# 2,4-Dihydroxybutanoic acid

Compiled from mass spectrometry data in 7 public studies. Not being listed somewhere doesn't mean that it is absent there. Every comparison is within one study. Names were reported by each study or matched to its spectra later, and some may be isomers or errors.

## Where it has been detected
embryo (Hordeum vulgare): 2 studies
seedling (Arabidopsis thaliana): 1 study
blood plasma (Homo sapiens): 1 study
blood serum (Homo sapiens): 1 study
feces (Homo sapiens with microbial community): 1 study
cecal contents (Mus musculus with Bacteroides thetaiotaomicron): 1 study
cecal contents (Mus musculus with Clostridium sporogenes): 1 study
feces (Mus musculus with Bacteroides thetaiotaomicron): 1 study
feces (Mus musculus with Clostridium sporogenes): 1 study
urine (Mus musculus): 1 study
urine (Mus musculus with Bacteroides thetaiotaomicron with Collinsella aerofaciens with Eubacterium rectale with Parabacteroides distasonis with Edwardsiella tarda): 1 study
urine (Mus musculus with Bacteroides thetaiotaomicron with Collinsella aerofaciens with Eubacterium rectale with Parabacteroides distasonis with Edwardsiella tarda with Clostridium sporogenes): 1 study
urine (Mus musculus with Bacteroides thetaiotaomicron): 1 study
urine (Mus musculus with Clostridium sporogenes): 1 study
urine (Mus musculus with Citrobacter portucalensis): 1 study

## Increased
cecal contents of adult male Swiss Webster mice; conventional microbiota vs germ-free: 2.4-fold (n=3)

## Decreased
whole seedlings of Arabidopsis thaliana Col-0 grown in liquid culture; Ky-2 plus NaCl vs NaCl alone, 10 h: 1.6-fold (n=6)